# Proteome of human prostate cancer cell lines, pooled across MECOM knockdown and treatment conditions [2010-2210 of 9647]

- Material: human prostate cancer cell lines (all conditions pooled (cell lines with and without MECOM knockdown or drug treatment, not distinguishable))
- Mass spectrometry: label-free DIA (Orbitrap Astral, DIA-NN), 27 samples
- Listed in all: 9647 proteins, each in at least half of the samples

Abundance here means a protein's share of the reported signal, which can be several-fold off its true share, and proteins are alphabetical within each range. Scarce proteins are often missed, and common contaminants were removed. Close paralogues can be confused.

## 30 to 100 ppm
ABCF3; ACADS; ACY1; AKAP1; AQR; ARFIP1; ARFIP2; ARMC1; ATAD3B; ATP6V0A1; BAG2; BMS1; BRD2; BRD4; CASP3; CBX4; CEBPZ; CEP85; CGGBP1; CHID1; CHLSN; CHTF18; CLGN; CMAS; COA6; COPS7A; CPSF3.
CRIP2; CSNK2A2; CSTF3; CTNNA2; CTR9; CUL3; DCUN1D5; DDX41; DECR2; DERL1; DNAJC11; DNAJC19; DNAJC2; DNTTIP2; DSCAML1; EFL1; EIF2AK2; EIF4A2; EMC8; EPB41L2; ERBB2; ERLIN1; EXOSC1; EXOSC10; EXOSC2; EXOSC4; EXOSC5.
EXOSC7; FAHD1; FAM114A1; FAM3C; FANCL; FDX1; FLOT2; FOXK1; FTO; GBE1; GCDH; GCHFR; GGA1; GLS; GON7; GORASP2; GPAA1; GTF3C5; GTPBP1; HDDC2; HEATR3; HEXIM1; HMGCL; HSD11B2; HTATSF1; HYPK; IDH3G.
IRF2BPL; ITGB5; KRAS; KTN1; LIG3; LRRC40; LSM1; LSM14B; MAP2K3; MAPT; MBD3; MGST3; MKI67; MLF2; MRI1; MRPL14; MRPL47; MTA1; MVD; NAGA; NAGK; NDUFS6; NEK9; NIPSNAP3A; NKRF; NME3; NOB1.
NOC4L; NOP10; NT5C2; NUCB1; NUP160; NUP43; NUP58; NUP88; NXF1; OSTF1; PAM16; PBDC1; PCYT2; PDXP; PFKP; PICALM; PIP4K2C; PLBD2; PNO1; POLE3; POLR2B; PPAN; PPHLN1; PPIL3; PPM1A; PPP2CA; PPP6C.
PRCP; PRKAR2B; PRPS2; PRRC2A; PSME3IP1; PTRH2; PVR; RAB5A; RAB5B; RBM42; RDH13; RFC3; RPP25L; RPS4Y1; RRP1; RSU1; RTF1; SARG; SCFD1; SEC23IP; SEH1L; SERF2; SERPINH1; SIGMAR1; SLC12A2; SLC35B2; SLTM.
SMC2; SNRNP27; SNRPF; SNTB2; SNX27; SNX5; SPDL1; SREK1; SRPRA; STAT3; STRBP; SUPV3L1; SYAP1; SYNE2; TARS2; TERF2IP; TEX264; TIMM10; TLE3; TM9SF2; TMX3; TNKS1BP1; TONSL; TP53RK; TPM1; TRIR; TSG101.
UBE2S; UBE3A; UBR4; UNC119B; UQCRH; UTP3; WDR3; XPO5; YLPM1; YME1L1; ZC3HAV1; ZSWIM8.